Title: Putative aminopeptidase protein (ampS), Rhizobium favelukesii [W6R4Z5]

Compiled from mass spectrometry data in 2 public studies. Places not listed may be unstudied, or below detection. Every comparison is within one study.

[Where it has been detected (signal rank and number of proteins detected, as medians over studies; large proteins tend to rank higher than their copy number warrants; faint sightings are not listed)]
• cultured cells	#220 of 3300 (1 study)

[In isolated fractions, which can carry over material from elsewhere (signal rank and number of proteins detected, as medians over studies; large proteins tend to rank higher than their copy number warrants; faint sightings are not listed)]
• cultured cells, cytosol	#130 of 1800 (1 study)
• cultured cells, culture medium	#260 of 1000 (1 study)